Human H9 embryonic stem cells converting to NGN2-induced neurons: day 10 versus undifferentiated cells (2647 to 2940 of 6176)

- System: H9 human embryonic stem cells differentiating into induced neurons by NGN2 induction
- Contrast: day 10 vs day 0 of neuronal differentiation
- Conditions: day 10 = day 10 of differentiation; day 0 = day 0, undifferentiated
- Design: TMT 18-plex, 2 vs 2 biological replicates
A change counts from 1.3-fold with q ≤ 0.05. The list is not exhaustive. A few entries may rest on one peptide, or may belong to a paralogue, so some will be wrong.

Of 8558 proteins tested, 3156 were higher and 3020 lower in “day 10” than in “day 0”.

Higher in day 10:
gene,protein,fold change,replicates agreeing
ELFN1,Protein ELFN1,2.4×,2/2
GYG1,Glycogenin-1,2.4×,2/2
DCTN2,Dynactin subunit 2,2.4×,2/2
ADK,Adenosine kinase,2.4×,2/2
SEPTIN5,Septin-5,2.4×,2/2
FARP1,"FERM, ARHGEF and pleckstrin domain-containing protein 1",2.4×,2/2
SPRY1,Protein sprouty homolog 1,2.4×,2/2
DTX3,Probable E3 ubiquitin-protein ligase DTX3,2.4×,2/2
SPG21,Maspardin,2.4×,2/2
MAP2K4,Dual specificity mitogen-activated protein kinase kinase 4,2.4×,2/2
MED22,Mediator of RNA polymerase II transcription subunit 22,2.4×,2/2
SLC25A40,Mitochondrial glutathione transporter SLC25A40,2.4×,2/2
RUNX1T1,Protein CBFA2T1,2.4×,2/2
GNAI3,Guanine nucleotide-binding protein G(i) subunit alpha-3,2.4×,2/2
TTC8,Tetratricopeptide repeat protein 8,2.4×,2/2
HACE1,E3 ubiquitin-protein ligase HACE1,2.4×,2/2
MICAL3,[F-actin]-monooxygenase MICAL3,2.4×,2/2
ATPAF2,ATP synthase mitochondrial F1 complex assembly factor 2,2.4×,2/2
PLD3,5'-3' exonuclease PLD3,2.4×,2/2
NDST1,Bifunctional heparan sulfate N-deacetylase/N-sulfotransferase 1,2.4×,2/2
MT-CO3,Cytochrome c oxidase subunit 3,2.4×,2/2
BORCS5,BLOC-1-related complex subunit 5,2.4×,2/2
SLC41A3,Solute carrier family 41 member 3,2.4×,2/2
PFDN4,Prefoldin subunit 4,2.4×,2/2
NCOA1,Nuclear receptor coactivator 1,2.4×,2/2
PAN2,PAN2-PAN3 deadenylation complex catalytic subunit PAN2,2.4×,2/2
NDUFB8,"NADH dehydrogenase [ubiquinone] 1 beta subcomplex subunit 8, mitochondrial",2.4×,2/2
ITGA4,Integrin alpha-4,2.4×,2/2
ACADSB,"Short/branched chain specific acyl-CoA dehydrogenase, mitochondrial",2.4×,2/2
TIGAR,"Fructose-2,6-bisphosphatase TIGAR",2.4×,2/2
DENND5B,DENN domain-containing protein 5B,2.4×,2/2
GDPGP1,GDP-D-glucose phosphorylase 1,2.4×,2/2
MAPRE3,Microtubule-associated protein RP/EB family member 3,2.4×,2/2
PPP1R2,Protein phosphatase inhibitor 2,2.4×,2/2
TIPRL,TIP41-like protein,2.4×,2/2
DENND3,DENN domain-containing protein 3,2.4×,2/2
SLC25A53,Solute carrier family 25 member 53,2.4×,2/2
PLXNA1,Plexin-A1,2.4×,2/2
PEX5,Peroxisomal targeting signal 1 receptor,2.4×,2/2
TOM1,Target of Myb1 membrane trafficking protein,2.4×,2/2
FUCA2,Plasma alpha-L-fucosidase,2.4×,2/2
PCDHGC3,Protocadherin gamma-C3,2.4×,2/2
DNAJC5,DnaJ homolog subfamily C member 5,2.4×,2/2
RMC1,Regulator of MON1-CCZ1 complex,2.4×,2/2
TMEM132A,Transmembrane protein 132A,2.4×,2/2
NDUFB7,NADH dehydrogenase [ubiquinone] 1 beta subcomplex subunit 7,2.4×,2/2
GUSB,Beta-glucuronidase,2.4×,2/2
SH3BGRL,Adapter SH3BGRL,2.4×,2/2
CAPN2,Calpain-2 catalytic subunit,2.4×,2/2
RAD23A,UV excision repair protein RAD23 homolog A,2.4×,2/2
FSCN1,Fascin,2.4×,2/2
FAT4,Protocadherin Fat 4,2.4×,2/2
ARID3A,AT-rich interactive domain-containing protein 3A,2.4×,2/2
HPS1,BLOC-3 complex member HPS1,2.4×,2/2
NBDY,Negative regulator of P-body association,2.4×,2/2
ACADVL,"Very long-chain specific acyl-CoA dehydrogenase, mitochondrial",2.4×,2/2
LRRC20,Leucine-rich repeat-containing protein 20,2.4×,2/2
GREB1,Protein GREB1,2.4×,2/2
SEC22B,Vesicle-trafficking protein SEC22b,2.4×,2/2
ROGDI,Protein rogdi homolog,2.4×,2/2
DLGAP3,Disks large-associated protein 3,2.3×,2/2
GNAS,Guanine nucleotide-binding protein G(s) subunit alpha isoforms XLas,2.3×,2/2
COX6B1,Cytochrome c oxidase subunit 6B1,2.3×,2/2
TMEM192,Transmembrane protein 192,2.3×,2/2
STX7,Syntaxin-7,2.3×,2/2
CCDC97,Coiled-coil domain-containing protein 97,2.3×,2/2
HLCS,Biotin--protein ligase,2.3×,2/2
DRAP1,Dr1-associated corepressor,2.3×,2/2
EML1,Echinoderm microtubule-associated protein-like 1,2.3×,2/2
FMO4,Dimethylaniline monooxygenase [N-oxide-forming] 4,2.3×,2/2
PHYKPL,5-phosphohydroxy-L-lysine phospho-lyase,2.3×,2/2
HGS,Hepatocyte growth factor-regulated tyrosine kinase substrate,2.3×,2/2
SH3GL2,Endophilin-A1,2.3×,2/2
RAB2B,Ras-related protein Rab-2B,2.3×,2/2
NRIP1,Nuclear receptor-interacting protein 1,2.3×,2/2
VPS37D,Vacuolar protein sorting-associated protein 37D,2.3×,2/2
FN3KRP,Ketosamine-3-kinase,2.3×,2/2
FCSK,L-fucose kinase,2.3×,2/2
CLIP2,CAP-Gly domain-containing linker protein 2,2.3×,2/2
MAPK8,Mitogen-activated protein kinase 8,2.3×,2/2
ZMIZ1,Zinc finger MIZ domain-containing protein 1,2.3×,2/2
IFFO2,Intermediate filament family orphan 2,2.3×,2/2
GSTZ1,"Isoform of O43708, Maleylacetoacetate isomerase",2.3×,2/2
PYGM,"Glycogen phosphorylase, muscle form",2.3×,2/2
CCM2,Cerebral cavernous malformations 2 protein,2.3×,2/2
COMMD2,COMM domain-containing protein 2,2.3×,2/2
RANBP17,Ran-binding protein 17,2.3×,2/2
RAB32,Ras-related protein Rab-32,2.3×,2/2
LRRC8B,Volume-regulated anion channel subunit LRRC8B,2.3×,2/2
RPTOR,Regulatory-associated protein of mTOR,2.3×,2/2
SLC6A17,Sodium-dependent neutral amino acid transporter SLC6A17,2.3×,2/2
SGCB,Beta-sarcoglycan,2.3×,2/2
EDEM3,ER degradation-enhancing alpha-mannosidase-like protein 3,2.3×,2/2
SCRN1,Secernin-1,2.3×,2/2
JUND,Transcription factor JunD,2.3×,2/2
DYNC1I2,Cytoplasmic dynein 1 intermediate chain 2,2.3×,2/2
FUT11,GDP-fucose protein O-fucosyltransferase 4,2.3×,2/2
LIN7A,Protein lin-7 homolog A,2.3×,2/2
STRADB,STE20-related kinase adapter protein beta,2.3×,2/2
PPP1R3D,Protein phosphatase 1 regulatory subunit 3D,2.3×,2/2
MYCBP2,E3 ubiquitin-protein ligase MYCBP2,2.3×,2/2
PKM,Pyruvate kinase PKM,2.3×,2/2
GXYLT1,Glucoside xylosyltransferase 1,2.3×,2/2
KGD4,Alpha-ketoglutarate dehydrogenase component 4,2.3×,2/2
GGH,Gamma-glutamyl hydrolase,2.3×,2/2
KBTBD2,Kelch repeat and BTB domain-containing protein 2,2.3×,2/2
UFM1,Ubiquitin-fold modifier 1,2.3×,2/2
FAM177A1,Protein FAM177A1,2.3×,2/2
DPY19L4,Probable C-mannosyltransferase DPY19L4,2.3×,2/2
CKAP4,Cytoskeleton-associated protein 4,2.3×,2/2
SUCLG1,"Succinate--CoA ligase [ADP/GDP-forming] subunit alpha, mitochondrial",2.3×,2/2
GGPS1,Geranylgeranyl pyrophosphate synthase,2.3×,2/2
KLF13,Krueppel-like factor 13,2.3×,2/2
FGD4,"FYVE, RhoGEF and PH domain-containing protein 4",2.3×,2/2
RMDN2,Regulator of microtubule dynamics protein 2,2.3×,2/2
XYLB,Xylulose kinase,2.3×,2/2
FRMD6,FERM domain-containing protein 6,2.3×,2/2
ARL8A,ADP-ribosylation factor-like protein 8A,2.3×,2/2
OSCP1,Protein OSCP1,2.3×,2/2
PPP1CB,Serine/threonine-protein phosphatase PP1-beta catalytic subunit,2.3×,2/2
KIF5B,Kinesin-1 heavy chain,2.3×,2/2
BCL2L2,Bcl-2-like protein 2,2.3×,2/2
ATOX1,Copper transport protein ATOX1,2.3×,2/2
CMPK1,UMP-CMP kinase,2.3×,2/2
SH3PXD2A,SH3 and PX domain-containing protein 2A,2.3×,2/2
COA6,Cytochrome c oxidase assembly factor 6 homolog,2.3×,2/2
RUSF1,RUS family member 1,2.3×,2/2
OXSR1,Serine/threonine-protein kinase OSR1,2.3×,2/2
EOLA2,Protein EOLA2,2.3×,2/2
MAST3,Microtubule-associated serine/threonine-protein kinase 3,2.3×,2/2
BBS1,BBSome complex member BBS1,2.3×,2/2
ARL3,ADP-ribosylation factor-like protein 3,2.3×,2/2
GDAP2,Ganglioside-induced differentiation-associated protein 2,2.3×,2/2
FOXK1,Forkhead box protein K1,2.3×,2/2
NIT2,Omega-amidase NIT2,2.3×,2/2
PLOD2,"Procollagen-lysine,2-oxoglutarate 5-dioxygenase 2",2.3×,2/2
APAF1,Apoptotic protease-activating factor 1,2.3×,2/2
GLUD1,"Glutamate dehydrogenase 1, mitochondrial",2.3×,2/2
ATF6B,Cyclic AMP-dependent transcription factor ATF-6 beta,2.3×,2/2
NDUFS2,"NADH dehydrogenase [ubiquinone] iron-sulfur protein 2, mitochondrial",2.3×,2/2
ERCC1,DNA excision repair protein ERCC-1,2.3×,2/2
BTN2A2,Butyrophilin subfamily 2 member A2,2.3×,2/2
RTCA,RNA 3'-terminal phosphate cyclase,2.3×,2/2
PALM2AKAP2,PALM2-AKAP2 fusion protein,2.3×,2/2
PARP4,Protein mono-ADP-ribosyltransferase PARP4,2.3×,2/2
CDK16,Cyclin-dependent kinase 16,2.2×,2/2
TRAF6,TNF receptor-associated factor 6,2.2×,2/2

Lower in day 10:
gene name,protein,fold change,replicates agreeing
NOL8,Nucleolar protein 8,2.2×,2/2
GEMIN5,Gem-associated protein 5,2.2×,2/2
STK35,Serine/threonine-protein kinase 35,2.2×,2/2
STK25,Serine/threonine-protein kinase 25,2.2×,2/2
AKIRIN2,Akirin-2,2.2×,2/2
CAAP1,Caspase activity and apoptosis inhibitor 1,2.2×,2/2
CDK7,Cyclin-dependent kinase 7,2.2×,2/2
ATR,Serine/threonine-protein kinase ATR,2.2×,2/2
PRUNE2,Protein prune homolog 2,2.2×,2/2
LRR1,Leucine-rich repeat protein 1,2.2×,2/2
DNAJC25,DnaJ homolog subfamily C member 25,2.2×,2/2
RBM27,RNA-binding protein 27,2.2×,2/2
OTUD4,OTU domain-containing protein 4,2.2×,2/2
TAF1C,TATA box-binding protein-associated factor RNA polymerase I subunit C,2.2×,2/2
CEP164,Centrosomal protein of 164 kDa,2.2×,2/2
CCDC18,Coiled-coil domain-containing protein 18,2.2×,2/2
SHQ1,Protein SHQ1 homolog,2.2×,2/2
ZNF644,Zinc finger protein 644,2.2×,2/2
CPNE2,Copine-2,2.2×,2/2
ZNHIT2,Zinc finger HIT domain-containing protein 2,2.2×,2/2
ZNF462,Zinc finger protein 462,2.2×,2/2
ESYT1,Extended synaptotagmin-1,2.2×,2/2
RPS11,Small ribosomal subunit protein uS17,2.2×,2/2
ALMS1,Centrosome-associated protein ALMS1,2.2×,2/2
ENPP5,Ectonucleotide pyrophosphatase/phosphodiesterase family member 5,2.2×,2/2
RPL27,Large ribosomal subunit protein eL27,2.2×,2/2
BIRC6,Dual E2 ubiquitin-conjugating enzyme/E3 ubiquitin-protein ligase BIRC6,2.2×,2/2
TUBA8,Tubulin alpha-8 chain,2.2×,2/2
IDE,Insulin-degrading enzyme,2.2×,2/2
RPL36A,Large ribosomal subunit protein eL42,2.2×,2/2
DDX56,Probable ATP-dependent RNA helicase DDX56,2.2×,2/2
NECAP2,Adaptin ear-binding coat-associated protein 2,2.2×,2/2
COIL,Coilin,2.2×,2/2
ANKRD26,Ankyrin repeat domain-containing protein 26,2.2×,2/2
BSG,Basigin,2.2×,2/2
METAP2,Methionine aminopeptidase 2,2.2×,2/2
ITM2B,Integral membrane protein 2B,2.2×,2/2
HAUS1,HAUS augmin-like complex subunit 1,2.2×,2/2
RFLNB,Refilin-B,2.2×,2/2
SMPD4,Sphingomyelin phosphodiesterase 4,2.2×,2/2
POLR3E,DNA-directed RNA polymerase III subunit RPC5,2.2×,2/2
RAD18,E3 ubiquitin-protein ligase RAD18,2.2×,2/2
PTGES2,Prostaglandin E synthase 2,2.2×,2/2
CCDC117,Coiled-coil domain-containing protein 117,2.2×,2/2
DNAJB5,DnaJ homolog subfamily B member 5,2.2×,2/2
DUSP16,Dual specificity protein phosphatase 16,2.2×,2/2
YBX3,Y-box-binding protein 3,2.2×,2/2
CEP135,Centrosomal protein of 135 kDa,2.2×,2/2
ADAT2,tRNA-specific adenosine deaminase 2,2.2×,2/2
PARG,Poly(ADP-ribose) glycohydrolase,2.2×,2/2
CRTAP,Cartilage-associated protein,2.2×,2/2
GNPNAT1,Glucosamine 6-phosphate N-acetyltransferase,2.2×,2/2
EIF3E,Eukaryotic translation initiation factor 3 subunit E,2.2×,2/2
NUP133,Nuclear pore complex protein Nup133,2.2×,2/2
ZNF273,Zinc finger protein 273,2.2×,2/2
TFDP1,Transcription factor Dp-1,2.2×,2/2
KAT7,Histone acetyltransferase KAT7,2.2×,2/2
CCDC124,Coiled-coil domain-containing protein 124,2.2×,2/2
CHERP,Calcium homeostasis endoplasmic reticulum protein,2.2×,2/2
TTC39B,Tetratricopeptide repeat protein 39B,2.2×,2/2
CCDC186,Coiled-coil domain-containing protein 186,2.2×,2/2
MTHFD1L,"Monofunctional C1-tetrahydrofolate synthase, mitochondrial",2.2×,2/2
NUP37,Nucleoporin Nup37,2.2×,2/2
CDKAL1,Threonylcarbamoyladenosine tRNA methylthiotransferase,2.2×,2/2
PDSS2,All trans-polyprenyl-diphosphate synthase PDSS2,2.2×,2/2
DHX37,Probable ATP-dependent RNA helicase DHX37,2.2×,2/2
SHROOM2,Protein Shroom2,2.2×,2/2
NOL12,Nucleolar protein 12,2.2×,2/2
FAM111B,Serine protease FAM111B,2.2×,2/2
UGCG,Ceramide glucosyltransferase,2.2×,2/2
UGT3A1,UDP-glucuronosyltransferase 3A1,2.2×,2/2
RFC5,Replication factor C subunit 5,2.2×,2/2
TOMM20,Mitochondrial import receptor subunit TOM20 homolog,2.2×,2/2
ISYNA1,Inositol-3-phosphate synthase 1,2.2×,2/2
KTN1,Kinectin,2.2×,2/2
UNC45A,Protein unc-45 homolog A,2.2×,2/2
TSPAN6,Tetraspanin-6,2.2×,2/2
ADD3,Gamma-adducin,2.2×,2/2
NUP155,Nuclear pore complex protein Nup155,2.2×,2/2
EIF3F,Eukaryotic translation initiation factor 3 subunit F,2.1×,2/2
ZNF532,Zinc finger protein 532,2.1×,2/2
FASTKD1,"FAST kinase domain-containing protein 1, mitochondrial",2.1×,2/2
ARGLU1,Arginine and glutamate-rich protein 1,2.1×,2/2
EPB41L2,Band 4.1-like protein 2,2.1×,2/2
PDCD2,Programmed cell death protein 2,2.1×,2/2
ERCC2,General transcription and DNA repair factor IIH helicase subunit XPD,2.1×,2/2
PPIB,Peptidyl-prolyl cis-trans isomerase B,2.1×,2/2
SLC35A2,UDP-galactose translocator,2.1×,2/2
KRI1,Protein KRI1 homolog,2.1×,2/2
SLC44A1,Choline transporter-like protein 1,2.1×,2/2
TTC1,Tetratricopeptide repeat protein 1,2.1×,2/2
C2CD4C,C2 calcium-dependent domain-containing protein 4C,2.1×,2/2
EIF3I,Eukaryotic translation initiation factor 3 subunit I,2.1×,2/2
ALG13,UDP-N-acetylglucosamine transferase subunit ALG13,2.1×,2/2
RPLP0,Large ribosomal subunit protein uL10,2.1×,2/2
MAP7D3,MAP7 domain-containing protein 3,2.1×,2/2
PUSL1,tRNA pseudouridine synthase-like 1,2.1×,2/2
TOP2B,DNA topoisomerase 2-beta,2.1×,2/2
TNPO3,Transportin-3,2.1×,2/2
MYL12B,Myosin regulatory light chain 12B,2.1×,2/2
ZFYVE21,Zinc finger FYVE domain-containing protein 21,2.1×,2/2
RPL19,Large ribosomal subunit protein eL19,2.1×,2/2
TULP3,Tubby-related protein 3,2.1×,2/2
DPH2,2-(3-amino-3-carboxypropyl)histidine synthase subunit 2,2.1×,2/2
NAP1L3,Nucleosome assembly protein 1-like 3,2.1×,2/2
AKAP8,A-kinase anchor protein 8,2.1×,2/2
TOMM5,Mitochondrial import receptor subunit TOM5 homolog,2.1×,2/2
RPS4X,"Small ribosomal subunit protein eS4, X isoform",2.1×,2/2
MED15,Mediator of RNA polymerase II transcription subunit 15,2.1×,2/2
TRIM65,E3 ubiquitin-protein ligase TRIM65,2.1×,2/2
RBMS2,"RNA-binding motif, single-stranded-interacting protein 2",2.1×,2/2
PVALB,Parvalbumin alpha,2.1×,2/2
RPS19,Small ribosomal subunit protein eS19,2.1×,2/2
SPICE1,Spindle and centriole-associated protein 1,2.1×,2/2
MOSPD1,Motile sperm domain-containing protein 1,2.1×,2/2
MCM8,DNA helicase MCM8,2.1×,2/2
MPHOSPH8,M-phase phosphoprotein 8,2.1×,2/2
EIF4G1,Eukaryotic translation initiation factor 4 gamma 1,2.1×,2/2
RRP9,U3 small nucleolar RNA-interacting protein 2,2.1×,2/2
KRR1,KRR1 small subunit processome component homolog,2.1×,2/2
ATP6V0A2,V-type proton ATPase 116 kDa subunit a 2,2.1×,2/2
MSMO1,Methylsterol monooxygenase 1,2.1×,2/2
PYCR2,Pyrroline-5-carboxylate reductase 2,2.1×,2/2
RPL4,Large ribosomal subunit protein uL4,2.1×,2/2
SLC16A1,Monocarboxylate transporter 1,2.1×,2/2
NEU3,Sialidase-3,2.1×,2/2
NEMF,Ribosome quality control complex subunit NEMF,2.1×,2/2
USP16,Ubiquitin carboxyl-terminal hydrolase 16,2.1×,2/2
DEGS1,Sphingolipid delta(4)-desaturase DES1,2.1×,2/2
EARS2,"Nondiscriminating glutamyl-tRNA synthetase EARS2, mitochondrial",2.1×,2/2
RPL11,Large ribosomal subunit protein uL5,2.1×,2/2
USP25,Ubiquitin carboxyl-terminal hydrolase 25,2.1×,2/2
ZMYM3,Zinc finger MYM-type protein 3,2.1×,2/2
SCO1,"Protein SCO1 homolog, mitochondrial",2.1×,2/2
TMEM183BP,Putative transmembrane protein 183BP,2.1×,2/2
DDX46,Probable ATP-dependent RNA helicase DDX46,2.1×,2/2
APP,Amyloid-beta precursor protein,2.1×,2/2
FOXP1,Forkhead box protein P1,2.1×,2/2
PPFIBP1,Liprin-beta-1,2.1×,2/2
SUSD5,Sushi domain-containing protein 5,2.1×,2/2
RSRC1,Serine/Arginine-related protein 53,2.1×,2/2
RPS5,Small ribosomal subunit protein uS7,2.1×,2/2
LDLR,Low-density lipoprotein receptor,2.1×,2/2
SAMHD1,Deoxynucleoside triphosphate triphosphohydrolase SAMHD1,2.1×,2/2
BEX3,Protein BEX3,2.1×,2/2
ITGAV,Integrin alpha-V,2.1×,2/2
CCDC88C,Protein Daple,2.1×,2/2